== SMARCA4 (SWI/SNF related, matrix associated, actin dependent regulator of chromatin, subfamily a, member 4) in Equus caballus [A0A9L0RMW8] ==

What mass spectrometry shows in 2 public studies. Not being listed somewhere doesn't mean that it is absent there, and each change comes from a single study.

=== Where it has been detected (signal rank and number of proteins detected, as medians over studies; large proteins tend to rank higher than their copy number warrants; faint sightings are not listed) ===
• endometrium | #1300 of 2000 (1 study)
• superficial digital flexor tendon | #2500 of 4600 (1 study)
• deep digital flexor tendon | #2500 of 3900 (1 study)
• common digital extensor tendon | #2600 of 3800 (1 study)